## BT_1694 (Transporter, AcrB/D/F family) in Bacteroides thetaiotaomicron

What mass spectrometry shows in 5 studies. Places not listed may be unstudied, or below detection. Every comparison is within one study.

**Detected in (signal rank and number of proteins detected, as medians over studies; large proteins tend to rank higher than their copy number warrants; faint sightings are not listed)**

• cultured cells; #1100 of 1900 (4 studies, 760 to 1200)
• cultured cells (Bacteroides thetaiotaomicron with Agathobacter rectalis); #1100 of 2000 (1 study)

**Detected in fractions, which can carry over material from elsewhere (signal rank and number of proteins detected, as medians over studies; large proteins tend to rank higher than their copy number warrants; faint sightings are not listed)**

• cultured cells, membranes; #610 of 3200 (1 study)

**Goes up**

• BT1221 (G6PDH) deletion vs wild type [whole cells of Bacteroides thetaiotaomicron VPI-5482]: 3.6x (n=6)
• rokA (glucokinase) deletion vs wild type [whole cells of Bacteroides thetaiotaomicron VPI-5482]: 3.9x (n=5)
• rokA deletion in ppGpp0 background vs ppGpp0 alone [whole cells of Bacteroides thetaiotaomicron VPI-5482]: 2.7x (n=6)